**Rhodotorula toruloides 50S ribosomal subunit l30 (RHTO_01759)**

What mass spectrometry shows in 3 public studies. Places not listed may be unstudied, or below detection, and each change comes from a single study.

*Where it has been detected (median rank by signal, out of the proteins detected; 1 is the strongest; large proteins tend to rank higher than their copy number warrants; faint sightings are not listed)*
- cultured cells; #950 of 2800 (3 studies, 840 to 1200)

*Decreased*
- xylose vs glucose as sole carbon source — Rhodotorula toruloides CBS 14 cells grown in batch bioreactor cultures under nitrogen limitation — 1.5x (n=3)
- 120 h stationary phase vs 48 h exponential phase — Rhodotorula toruloides cells grown on xylose in batch bioreactors — 1.8x (n=3)
- 168 h late stationary phase vs 48 h exponential phase — Rhodotorula toruloides cells grown on xylose in batch bioreactors — 1.7x (n=3)
- xylose vs glucose as carbon source, exponential phase — Rhodotorula toruloides CCT 7815 cells grown in batch bioreactors in chemically defined mineral medium — 9.2x (n=2)